## DNA mismatch repair protein MutS (mutS) in Zymomonas mobilis [Q5NL79]

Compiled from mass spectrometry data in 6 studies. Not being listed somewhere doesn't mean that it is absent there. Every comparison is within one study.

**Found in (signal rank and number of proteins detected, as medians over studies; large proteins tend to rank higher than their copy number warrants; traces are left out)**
- cultured cells: no. 370 of 1500 (6 studies, 310 to 470)

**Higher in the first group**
- cellobiose-adapted growth vs glucose growth [extracellular fraction (culture supernatant) of Zymomonas mobilis ZM4 expressing Caulobacter crescentus glycosyl hydrolase GH3]: 1.7-fold (n=3)

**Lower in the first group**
- 0.1 M isobutanol vs untreated minimal medium [Zymomonas mobilis ZM4 cultures grown anaerobically]: 1.8-fold (n=4)
- 0.15 M isobutanol vs untreated minimal medium [Zymomonas mobilis ZM4 cultures grown anaerobically]: 2.1-fold (n=4)